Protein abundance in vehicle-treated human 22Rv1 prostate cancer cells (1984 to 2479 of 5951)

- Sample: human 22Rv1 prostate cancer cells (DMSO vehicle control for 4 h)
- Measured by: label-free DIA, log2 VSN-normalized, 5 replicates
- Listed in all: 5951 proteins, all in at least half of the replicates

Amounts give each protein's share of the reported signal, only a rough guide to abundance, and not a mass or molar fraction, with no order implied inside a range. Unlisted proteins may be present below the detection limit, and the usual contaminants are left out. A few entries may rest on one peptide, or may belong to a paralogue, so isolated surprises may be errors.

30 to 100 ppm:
- ABCB6 – ATP-binding cassette sub-family B member 6
- ABCF1 – ATP-binding cassette sub-family F member 1
- ABCF3 – ATP-binding cassette sub-family F member 3
- ABHD10 – Palmitoyl-protein thioesterase ABHD10, mitochondrial
- ACAA1 – 3-ketoacyl-CoA thiolase, peroxisomal
- ACADS – Short-chain specific acyl-CoA dehydrogenase, mitochondrial
- ACADSB – Short/branched chain specific acyl-CoA dehydrogenase, mitochondrial
- ACSL1 – Long-chain-fatty-acid--CoA ligase 1
- ACTBL2 – Beta-actin-like protein 2
- ADAM15 – Disintegrin and metalloproteinase domain-containing protein 15
- ADSL – Adenylosuccinate lyase
- AGO2 – Protein argonaute-2
- AGPAT1 – 1-acyl-sn-glycerol-3-phosphate acyltransferase alpha
- AGPAT5 – 1-acyl-sn-glycerol-3-phosphate acyltransferase epsilon
- AGR2 – Anterior gradient protein 2 homolog
- AHCTF1 – Protein ELYS
- AK6 – Adenylate kinase isoenzyme 6
- ALDH16A1 – Aldehyde dehydrogenase family 16 member A1
- ANAPC7 – Anaphase-promoting complex subunit 7
- ANLN – Anillin
- AP2S1 – AP-2 complex subunit sigma
- AP3M1 – AP-3 complex subunit mu-1
- AP3S1 – AP-3 complex subunit sigma-1
- ARID2 – AT-rich interactive domain-containing protein 2
- ARMC1 – Armadillo repeat-containing protein 1
- ASMTL – Probable bifunctional dTTP/UTP pyrophosphatase/methyltransferase protein
- ATL3 – Atlastin-3
- ATP2A3 – Sarcoplasmic/endoplasmic reticulum calcium ATPase 3
- AVL9 – Late secretory pathway protein AVL9 homolog
- BAIAP2L1 – BAR/IMD domain-containing adapter protein 2-like 1
- BAZ1A – Bromodomain adjacent to zinc finger domain protein 1A
- BCAP31 – B-cell receptor-associated protein 31
- BCAS2 – Pre-mRNA-splicing factor SPF27
- BCL7A – B-cell CLL/lymphoma 7 protein family member A
- BRAT1 – Integrator complex assembly factor BRAT1
- BUD31 – Protein BUD31 homolog
- C15orf40 – UPF0235 protein C15orf40
- C8orf82 – UPF0598 protein C8orf82
- CACNA2D1 – Voltage-dependent calcium channel subunit alpha-2/delta-1
- CARM1 – Histone-arginine methyltransferase CARM1
- CBFB – Core-binding factor subunit beta
- CC2D1A – Coiled-coil and C2 domain-containing protein 1A
- CCDC47 – PAT complex subunit CCDC47
- CCND1 – G1/S-specific cyclin-D1
- CD47 – Leukocyte surface antigen CD47
- CDCA8 – Borealin
- CDK4 – Cyclin-dependent kinase 4
- CDK9 – Cyclin-dependent kinase 9
- CDV3 – Protein CDV3 homolog
- CEP97 – Centrosomal protein of 97 kDa
- CFL2 – Cofilin-2
- CGGBP1 – CGG triplet repeat-binding protein 1
- CHCHD1 – Small ribosomal subunit protein mS37
- CHMP4A – Charged multivesicular body protein 4a
- CHMP7 – Charged multivesicular body protein 7
- CIAO2A – Cytosolic iron-sulfur assembly component 2A
- CIAO2B – Cytosolic iron-sulfur assembly component 2B
- CISD2 – CDGSH iron-sulfur domain-containing protein 2
- CKM – Creatine kinase M-type
- CKS1B – Cyclin-dependent kinases regulatory subunit 1
- CLMN – Calmin
- CLTA – Clathrin light chain A
- CLTB – Clathrin light chain B
- CMAS – N-acylneuraminate cytidylyltransferase
- CMBL – Carboxymethylenebutenolidase homolog
- CMC2 – COX assembly mitochondrial protein 2 homolog
- CNOT2 – CCR4-NOT transcription complex subunit 2
- CNOT3 – CCR4-NOT transcription complex subunit 3
- CNP – 2',3'-cyclic-nucleotide 3'-phosphodiesterase
- CNTNAP4 – Contactin-associated protein-like 4
- COPG2 – Coatomer subunit gamma-2
- COPS5 – COP9 signalosome complex subunit 5
- COX15 – Heme A synthase COX15
- CPD – Carboxypeptidase D
- CPSF1 – Cleavage and polyadenylation specificity factor subunit 1
- CPSF2 – Cleavage and polyadenylation specificity factor subunit 2
- CPT2 – Carnitine O-palmitoyltransferase 2, mitochondrial
- CRK – Adapter molecule crk
- CSNK2A2 – Casein kinase II subunit alpha'
- CSTF1 – Cleavage stimulation factor subunit 1
- CSTF2 – Cleavage stimulation factor subunit 2
- CTBP2 – C-terminal-binding protein 2
- CTPS2 – CTP synthase 2
- CTR9 – RNA polymerase-associated protein CTR9 homolog
- CUL1 – Cullin-1
- CUL5 – Cullin-5
- CXADR – Coxsackievirus and adenovirus receptor
- DBT – Lipoamide acyltransferase component of branched-chain alpha-keto acid dehydrogenase complex, mitochondrial
- DCAF13 – DDB1- and CUL4-associated factor 13
- DCAF8 – DDB1- and CUL4-associated factor 8
- DCP1A – mRNA-decapping enzyme 1A
- DCTN1 – Dynactin subunit 1
- DDX20 – Probable ATP-dependent RNA helicase DDX20
- DDX50 – ATP-dependent RNA helicase DDX50
- DDX51 – ATP-dependent RNA helicase DDX51
- DDX52 – Probable ATP-dependent RNA helicase DDX52
- DESI1 – Desumoylating isopeptidase 1
- DHX36 – ATP-dependent DNA/RNA helicase DHX36
- DIDO1 – Death-inducer obliterator 1
- DNAJC2 – DnaJ homolog subfamily C member 2
- DNASE2 – Deoxyribonuclease-2-alpha
- DOCK7 – Dedicator of cytokinesis protein 7
- DOHH – Deoxyhypusine hydroxylase
- DPCD – Protein DPCD
- DR1 – Protein Dr1
- DRG2 – Developmentally-regulated GTP-binding protein 2
- DSP – Desmoplakin
- DTYMK – Thymidylate kinase
- DYNC1LI1 – Cytoplasmic dynein 1 light intermediate chain 1
- EFHD2 – EF-hand domain-containing protein D2
- EHD4 – EH domain-containing protein 4
- EIF2B2 – Translation initiation factor eIF2B subunit beta
- EIF2B3 – Translation initiation factor eIF2B subunit gamma
- EIF3M – Eukaryotic translation initiation factor 3 subunit M
- ELAPOR1 – Endosome/lysosome-associated apoptosis and autophagy regulator 1
- ELOC – Elongin-C
- ELP1 – Elongator complex protein 1
- ELP2 – Elongator complex protein 2
- EMC10 – ER membrane protein complex subunit 10
- EML2 – Echinoderm microtubule-associated protein-like 2
- ENY2 – Transcription and mRNA export factor ENY2
- EPM2AIP1 – EPM2A-interacting protein 1
- EPPK1 – Epiplakin
- EPS8 – Epidermal growth factor receptor kinase substrate 8
- ETFDH – Electron transfer flavoprotein-ubiquinone oxidoreductase, mitochondrial
- EXOC4 – Exocyst complex component 4
- FAHD2A – Oxaloacetate tautomerase FAHD2A, mitochondrial
- FAM136A – Protein FAM136A
- FECH – Ferrochelatase, mitochondrial
- FERMT2 – Fermitin family homolog 2
- FLAD1 – FAD synthase
- FNTA – Protein farnesyltransferase/geranylgeranyltransferase type-1 subunit alpha
- FOXK1 – Forkhead box protein K1
- FTO – Alpha-ketoglutarate-dependent dioxygenase FTO
- FUCA1 – Tissue alpha-L-fucosidase
- FUNDC2 – FUN14 domain-containing protein 2
- FXR1 – RNA-binding protein FXR1
- GAA – Lysosomal alpha-glucosidase
- GABARAPL2 – Gamma-aminobutyric acid receptor-associated protein-like 2
- GALE – UDP-glucose 4-epimerase
- GAPVD1 – GTPase-activating protein and VPS9 domain-containing protein 1
- GATAD2A – Transcriptional repressor p66-alpha
- GBA1 – Lysosomal acid glucosylceramidase
- GCDH – Glutaryl-CoA dehydrogenase, mitochondrial
- GEMIN5 – Gem-associated protein 5
- GEMIN6 – Gem-associated protein 6
- GIGYF2 – GRB10-interacting GYF protein 2
- GINS1 – DNA replication complex GINS protein PSF1
- GINS3 – DNA replication complex GINS protein PSF3
- GNPAT – Dihydroxyacetone phosphate acyltransferase
- GNPDA1 – Glucosamine-6-phosphate deaminase 1
- GOLGA3 – Golgin subfamily A member 3
- GOLGA5 – Golgin subfamily A member 5
- GOLGB1 – Golgin subfamily B member 1
- GON7 – EKC/KEOPS complex subunit GON7
- GPT2 – Alanine aminotransferase 2
- GRB2 – Growth factor receptor-bound protein 2
- GRK2 – Beta-adrenergic receptor kinase 1
- GTF2F2 – General transcription factor IIF subunit 2
- GTF3C1 – General transcription factor 3C polypeptide 1
- GTF3C3 – General transcription factor 3C polypeptide 3
- GTF3C5 – General transcription factor 3C polypeptide 5
- GUSB – Beta-glucuronidase
- HARS2 – Histidine--tRNA ligase, mitochondrial
- HCCS – Holocytochrome c-type synthase
- HDGFL2 – Hepatoma-derived growth factor-related protein 2
- HEBP1 – Heme-binding protein 1
- HEXA – Beta-hexosaminidase subunit alpha
- HID1 – Protein HID1
- HIRIP3 – HIRA-interacting protein 3
- HM13 – Signal peptide peptidase
- HMGCL – Hydroxymethylglutaryl-CoA lyase, mitochondrial
- HNRNPH2 – Heterogeneous nuclear ribonucleoprotein H2
- HSD17B7 – 3-keto-steroid reductase/17-beta-hydroxysteroid dehydrogenase 7
- HSDL2 – Hydroxysteroid dehydrogenase-like protein 2
- IDH3G – Isocitrate dehydrogenase [NAD] subunit gamma, mitochondrial
- IDI1 – Isopentenyl-diphosphate Delta-isomerase 1
- IFT27 – Intraflagellar transport protein 27 homolog
- ILVBL – 2-hydroxyacyl-CoA lyase 2
- INTS11 – Integrator complex subunit 11
- INTS3 – Integrator complex subunit 3
- IQSEC1 – IQ motif and SEC7 domain-containing protein 1
- IRS2 – Insulin receptor substrate 2
- ITGAV – Integrin alpha-V
- ITIH5 – Inter-alpha-trypsin inhibitor heavy chain H5
- JMJD6 – Bifunctional arginine demethylase and lysyl-hydroxylase JMJD6
- JPH1 – Junctophilin-1
- KDELR1 – ER lumen protein-retaining receptor 1
- KGD4 – Alpha-ketoglutarate dehydrogenase component 4
- KIFBP – KIF-binding protein
- KLC1 – Kinesin light chain 1
- L1RE1 – LINE-1 retrotransposable element ORF1 protein
- LAD1 – Ladinin-1
- LAMC1 – Laminin subunit gamma-1
- LAMTOR3 – Ragulator complex protein LAMTOR3
- LAT2 – Linker for activation of T-cells family member 2
- LDB2/LDB1 – LIM domain-binding protein 2
- LEO1 – RNA polymerase-associated protein LEO1
- LLGL1 – Lethal(2) giant larvae protein homolog 1
- LMAN1 – Protein ERGIC-53
- LNPEP – Leucyl-cystinyl aminopeptidase
- LPCAT3 – Lysophospholipid acyltransferase 5
- LPGAT1 – Acyl-CoA:lysophosphatidylglycerol acyltransferase 1
- LRPAP1 – Alpha-2-macroglobulin receptor-associated protein
- LSG1 – Large subunit GTPase 1 homolog
- LSM1 – U6 snRNA-associated Sm-like protein LSm1
- LSM12 – Protein LSM12
- LSM14B – Protein LSM14 homolog B
- LYAR – Cell growth-regulating nucleolar protein
- LYSMD2 – LysM and putative peptidoglycan-binding domain-containing protein 2
- LZIC – Protein LZIC
- MACF1 – Microtubule-actin cross-linking factor 1, isoforms 1/2/3/4/5
- MAFG/MAFK/MAFF – Transcription factor MafG
- MAGEA1 – Melanoma-associated antigen 1
- MAP1B – Microtubule-associated protein 1B
- MARCHF5 – E3 ubiquitin-protein ligase MARCHF5
- MARCKSL1 – MARCKS-related protein
- MBNL1 – Muscleblind-like protein 1
- MBOAT7 – Membrane-bound acylglycerophosphatidylinositol O-acyltransferase MBOAT7
- MEA1 – Male-enhanced antigen 1
- MESD – LRP chaperone MESD
- METAP1 – Methionine aminopeptidase 1
- METTL14 – N(6)-adenosine-methyltransferase non-catalytic subunit METTL14
- METTL3 – N(6)-adenosine-methyltransferase catalytic subunit METTL3
- MFN2 – Mitofusin-2
- MIPEP – Mitochondrial intermediate peptidase
- MIX23 – Protein MIX23
- MLPH – Melanophilin
- MMS19 – MMS19 nucleotide excision repair protein homolog
- MON2 – Protein MON2 homolog
- MORF4L1 – Mortality factor 4-like protein 1
- MRI1 – Methylthioribose-1-phosphate isomerase
- MROH2B – Maestro heat-like repeat-containing protein family member 2B
- MRPL1 – Large ribosomal subunit protein uL1m
- MRPL18 – Large ribosomal subunit protein uL18m
- MRPL44 – Large ribosomal subunit protein mL44
- MRPS14 – Small ribosomal subunit protein uS14m
- MRPS15 – Small ribosomal subunit protein uS15m
- MRPS16 – Small ribosomal subunit protein bS16m
- MRPS30 – Large ribosomal subunit protein mL65
- MRPS35 – Small ribosomal subunit protein mS35
- MSI2 – RNA-binding protein Musashi homolog 2
- MSRB2 – Methionine-R-sulfoxide reductase B2, mitochondrial
- MTA1 – Metastasis-associated protein MTA1
- MVP – Major vault protein
- MYCBP – c-Myc-binding protein
- MYO18A – Unconventional myosin-XVIIIa
- NACC1 – Nucleus accumbens-associated protein 1
- NAPG – Gamma-soluble NSF attachment protein
- NAPRT – Nicotinate phosphoribosyltransferase
- NBEA – Neurobeachin
- NCAPG – Condensin complex subunit 3
- NCBP1 – Nuclear cap-binding protein subunit 1
- NCBP2AS2 – Protein NCBP2AS2
- NCDN – Neurochondrin
- NCOA5 – Nuclear receptor coactivator 5
- NCOR2 – Nuclear receptor corepressor 2
- NDRG3 – Protein NDRG3
- NDUFA2 – NADH dehydrogenase [ubiquinone] 1 alpha subcomplex subunit 2
- NDUFAF4 – NADH dehydrogenase [ubiquinone] 1 alpha subcomplex assembly factor 4
- NDUFB8 – NADH dehydrogenase [ubiquinone] 1 beta subcomplex subunit 8, mitochondrial
- NDUFS7 – NADH dehydrogenase [ubiquinone] iron-sulfur protein 7, mitochondrial
- NELFCD – Negative elongation factor C/D
- NEMF – Ribosome quality control complex subunit NEMF
- NENF – Neudesin
- NFKB2 – Nuclear factor NF-kappa-B p100 subunit
- NFU1 – NFU1 iron-sulfur cluster scaffold homolog, mitochondrial
- NGDN – Neuroguidin
- NHLRC2 – NHL repeat-containing protein 2
- NIPSNAP2 – Protein NipSnap homolog 2
- NLE1 – Notchless protein homolog 1
- NLN – Neurolysin, mitochondrial
- NMD3 – 60S ribosomal export protein NMD3
- NOB1 – RNA-binding protein NOB1
- NOL9 – Polynucleotide 5'-hydroxyl-kinase NOL9
- NOM1 – Nucleolar MIF4G domain-containing protein 1
- NOP9 – Nucleolar protein 9
- NPM3 – Nucleoplasmin-3
- NRM – Nurim
- NTPCR – Cancer-related nucleoside-triphosphatase
- NUDCD3 – NudC domain-containing protein 3
- NUDT16 – U8 snoRNA-decapping enzyme
- NUDT4 – Diphosphoinositol polyphosphate phosphohydrolase 2
- NUP214 – Nuclear pore complex protein Nup214
- NUP50 – Nuclear pore complex protein Nup50
- NUP88 – Nuclear pore complex protein Nup88
- OGFR – Opioid growth factor receptor
- OR4K3 – Olfactory receptor 4K3
- P4HA1 – Prolyl 4-hydroxylase subunit alpha-1
- P4HTM – Transmembrane prolyl 4-hydroxylase
- PALS1 – Protein PALS1
- PAPOLA – Poly(A) polymerase alpha
- PAPSS1 – Bifunctional 3'-phosphoadenosine 5'-phosphosulfate synthase 1
- PARN – Poly(A)-specific ribonuclease PARN
- PATL1 – Protein PAT1 homolog 1
- PCDHA8 – Protocadherin alpha-8
- PDE6D – Retinal rod rhodopsin-sensitive cGMP 3',5'-cyclic phosphodiesterase subunit delta
- PDLIM1 – PDZ and LIM domain protein 1
- PDPR – Pyruvate dehydrogenase phosphatase regulatory subunit, mitochondrial
- PDXP – Chronophin
- PEF1 – Peflin
- PFDN4 – Prefoldin subunit 4
- PHIP – PH-interacting protein
- PIGM – GPI alpha-1,4-mannosyltransferase I, catalytic subunit
- PIH1D1 – PIH1 domain-containing protein 1
- PITRM1 – Presequence protease, mitochondrial
- PLCB3 – 1-phosphatidylinositol 4,5-bisphosphate phosphodiesterase beta-3
- PLD3 – 5'-3' exonuclease PLD3
- PLGRKT – Plasminogen receptor (KT)
- PLOD1 – Procollagen-lysine,2-oxoglutarate 5-dioxygenase 1
- PLRG1 – Pleiotropic regulator 1
- PLS1 – Plastin-1
- PLXNB2 – Plexin-B2
- POGZ – Pogo transposable element with ZNF domain
- POLA1 – DNA polymerase alpha catalytic subunit
- POLE3 – DNA polymerase epsilon subunit 3
- POLRMT – DNA-directed RNA polymerase, mitochondrial
- POP1 – Ribonucleases P/MRP protein subunit POP1
- POP7 – Ribonuclease P protein subunit p20
- PPCS – Phosphopantothenate--cysteine ligase
- PPP1R10 – Serine/threonine-protein phosphatase 1 regulatory subunit 10
- PPP1R12A – Protein phosphatase 1 regulatory subunit 12A
- PPP1R2 – Protein phosphatase inhibitor 2
- PPP1R9B – Neurabin-2
- PPP2R1B – Serine/threonine-protein phosphatase 2A 65 kDa regulatory subunit A beta isoform
- PPP2R5C – Serine/threonine-protein phosphatase 2A 56 kDa regulatory subunit gamma isoform
- PPP4R3A – Serine/threonine-protein phosphatase 4 regulatory subunit 3A
- PPP5C – Serine/threonine-protein phosphatase 5
- PPP6C – Serine/threonine-protein phosphatase 6 catalytic subunit
- PRIM2 – DNA primase large subunit
- PRKAR1A – cAMP-dependent protein kinase type I-alpha regulatory subunit
- PRND – Prion-like protein doppel
- PRPF40A – Pre-mRNA-processing factor 40 homolog A
- PRPS2 – Ribose-phosphate pyrophosphokinase 2
- PRPSAP1 – Phosphoribosyl pyrophosphate synthase-associated protein 1
- PSMB7 – Proteasome subunit beta type-7
- PTDSS1 – Phosphatidylserine synthase 1
- PUM3 – Pumilio homolog 3
- PWP1 – Periodic tryptophan protein 1 homolog
- QNG1 – Queuosine 5'-phosphate N-glycosylase/hydrolase
- QRICH1 – Transcriptional regulator QRICH1
- RAB32 – Ras-related protein Rab-32
- RANBP3 – Ran-binding protein 3
- RAP1A – Ras-related protein Rap-1A
- RAP1GAP – Rap1 GTPase-activating protein 1
- RBBP5 – Retinoblastoma-binding protein 5
- RBM12B – RNA-binding protein 12B
- RBM17 – Splicing factor 45
- RBM22 – Pre-mRNA-splicing factor RBM22
- RBM34 – RNA-binding protein 34
- RCL1 – RNA 3'-terminal phosphate cyclase-like protein
- RDH14 – Retinol dehydrogenase 14
- REEP5 – Receptor expression-enhancing protein 5
- RFC1 – Replication factor C subunit 1
- RIF1 – Telomere-associated protein RIF1
- RIPOR2 – Rho family-interacting cell polarization regulator 2
- RMDN1 – Regulator of microtubule dynamics protein 1
- RMDN3 – Regulator of microtubule dynamics protein 3
- RMI2 – RecQ-mediated genome instability protein 2
- RNMT – mRNA cap guanine-N(7) methyltransferase
- ROCK1 – Rho-associated protein kinase 1
- RPF2 – Ribosome production factor 2 homolog
- RPRD1A – Regulation of nuclear pre-mRNA domain-containing protein 1A
- RPRD2 – Regulation of nuclear pre-mRNA domain-containing protein 2
- RPS19BP1 – Active regulator of SIRT1
- RPS6KA3 – Ribosomal protein S6 kinase alpha-3
- RRP15 – RRP15-like protein
- RTCA – RNA 3'-terminal phosphate cyclase
- RTF1 – RNA polymerase-associated protein RTF1 homolog
- RWDD4 – RWD domain-containing protein 4
- SARS2 – Serine--tRNA ligase, mitochondrial
- SCAF11 – Protein SCAF11
- SCYL1 – N-terminal kinase-like protein
- SEC24B – Protein transport protein Sec24B
- SEH1L – Nucleoporin SEH1
- SELENOI – Ethanolaminephosphotransferase 1
- SETD3 – Actin-histidine N-methyltransferase
- SF3B4 – Splicing factor 3B subunit 4
- SH3BP1 – SH3 domain-binding protein 1
- SH3GL1 – Endophilin-A2
- SHC1 – SHC-transforming protein 1
- SHMT1 – Serine hydroxymethyltransferase, cytosolic
- SIGMAR1 – Sigma non-opioid intracellular receptor 1
- SKIC8 – Superkiller complex protein 8
- SLC25A10 – Mitochondrial dicarboxylate carrier
- SLC27A3 – Long-chain fatty acid transport protein 3
- SLC2A1 – Solute carrier family 2, facilitated glucose transporter member 1
- SLC4A2 – Anion exchange protein 2
- SLC67A1 – Solute carrier family 67 member A1
- SLIT1 – Slit homolog 1 protein
- SMAP2 – Stromal membrane-associated protein 2
- SMARCA4 – SWI/SNF-related matrix-associated actin-dependent regulator of chromatin subfamily A member 4
- SMNDC1 – Survival of motor neuron-related-splicing factor 30
- SNRPC – U1 small nuclear ribonucleoprotein C
- SNRPE – Small nuclear ribonucleoprotein E
- SNTB2 – Beta-2-syntrophin
- SNUPN – Snurportin-1
- SNX10 – Sorting nexin-10
- SNX2 – Sorting nexin-2
- SNX27 – Sorting nexin-27
- SNX5 – Sorting nexin-5
- SNX6 – Sorting nexin-6
- SNX9 – Sorting nexin-9
- SOD1 – Superoxide dismutase [Cu-Zn]
- SORD – Sorbitol dehydrogenase
- SPAG7 – Sperm-associated antigen 7
- SPATS2L – SPATS2-like protein
- SPTLC1 – Serine palmitoyltransferase 1
- SRPK1 – SRSF protein kinase 1
- SRPRA – Signal recognition particle receptor subunit alpha
- SRSF3 – Serine/arginine-rich splicing factor 3
- SRXN1 – Sulfiredoxin-1
- SSH3 – Protein phosphatase Slingshot homolog 3
- SSU72 – RNA polymerase II subunit A C-terminal domain phosphatase SSU72
- STAMBP – STAM-binding protein
- STBD1 – Starch-binding domain-containing protein 1
- STRN – Striatin
- STRN3 – Striatin-3
- STX7 – Syntaxin-7
- SUPT5H – Transcription elongation factor SPT5
- SUPV3L1 – ATP-dependent RNA helicase SUPV3L1, mitochondrial
- SYP – Synaptophysin
- TARS2 – Threonine--tRNA ligase, mitochondrial
- TBC1D4 – TBC1 domain family member 4
- TBPL1 – TATA box-binding protein-like 1
- TEX10 – Testis-expressed protein 10
- THUMPD1 – THUMP domain-containing protein 1
- TIMM23 – Mitochondrial import inner membrane translocase subunit Tim23
- TIMMDC1 – Complex I assembly factor TIMMDC1, mitochondrial
- TJP1 – Tight junction protein 1
- TM7SF2 – Delta(14)-sterol reductase TM7SF2
- TM9SF4 – Transmembrane 9 superfamily member 4
- TMED2 – Transmembrane emp24 domain-containing protein 2
- TMED5 – Transmembrane emp24 domain-containing protein 5
- TMEM115 – Transmembrane protein 115
- TMEM128 – Transmembrane protein 128
- TMEM167A – Protein kish-A
- TMEM70 – Transmembrane protein 70, mitochondrial
- TMEM87A – Transmembrane protein 87A
- TMOD3 – Tropomodulin-3
- TNPO3 – Transportin-3
- TOMM6 – Mitochondrial import receptor subunit TOM6 homolog
- TP53I11 – Tumor protein p53-inducible protein 11
- TRAPPC4 – Trafficking protein particle complex subunit 4
- TRAPPC5 – Trafficking protein particle complex subunit 5
- TRIM24 – Transcription intermediary factor 1-alpha
- TRIM56 – E3 ubiquitin-protein ligase TRIM56
- TRPM4 – Transient receptor potential cation channel subfamily M member 4
- TSEN34 – tRNA-splicing endonuclease subunit Sen34
- TSNAX – Translin-associated protein X
- TSPAN13/TSPAN31 – Tetraspanin-13
- TUBAL3 – Tubulin alpha chain-like 3
- TUBB2A/TUBB2B – Tubulin beta-2A chain
- TUBB3 – Tubulin beta-3 chain
- TXLNA – Alpha-taxilin
- TXN2 – Thioredoxin, mitochondrial
- UAP1L1 – UDP-N-acetylhexosamine pyrophosphorylase-like protein 1
- UBE2B – Ubiquitin-conjugating enzyme E2 B
- UBE2E1 – Ubiquitin-conjugating enzyme E2 E1
- UBE2E3 – Ubiquitin-conjugating enzyme E2 E3
- UBE2R2 – Ubiquitin-conjugating enzyme E2 R2
- UBL4A – Ubiquitin-like protein 4A
- UBR5 – E3 ubiquitin-protein ligase UBR5
- UBR7 – Putative E3 ubiquitin-protein ligase UBR7
- UFL1 – E3 UFM1-protein ligase 1
- UFM1 – Ubiquitin-fold modifier 1
- UQCC2 – Ubiquinol-cytochrome c reductase complex assembly factor 2
- UROD – Uroporphyrinogen decarboxylase
- USP15 – Ubiquitin carboxyl-terminal hydrolase 15
- USP3 – Ubiquitin carboxyl-terminal hydrolase 3
- USP9X – Ubiquitin carboxyl-terminal hydrolase 9X
- UTP18 – U3 small nucleolar RNA-associated protein 18 homolog
- UTP20 – Small subunit processome component 20 homolog
- UTP3 – Something about silencing protein 10
- UTP4 – U3 small nucleolar RNA-associated protein 4 homolog
- VAMP3 – Vesicle-associated membrane protein 3
- VPS13A – Intermembrane lipid transfer protein VPS13A
- VPS28 – Vacuolar protein sorting-associated protein 28 homolog
- VPS36 – Vacuolar protein-sorting-associated protein 36
- VPS52 – Vacuolar protein sorting-associated protein 52 homolog
- WASL – Actin nucleation-promoting factor WASL
- WDR43 – WD repeat-containing protein 43
- WRNIP1 – ATPase WRNIP1
- WTAP – Pre-mRNA-splicing regulator WTAP
- XPC – DNA repair protein complementing XP-C cells
- XRCC1 – DNA repair protein XRCC1
- YIPF6 – Protein YIPF6
- YKT6 – Synaptobrevin homolog YKT6
- YLPM1 – YLP motif-containing protein 1
- YWHAE – 14-3-3 protein epsilon
- YY1 – Transcriptional repressor protein YY1
- ZMAT2 – Zinc finger matrin-type protein 2
- ZNF638 – Zinc finger protein 638
- ZRANB2 – Zinc finger Ran-binding domain-containing protein 2
- ZWILCH – Protein zwilch homolog
- ZYX – Zyxin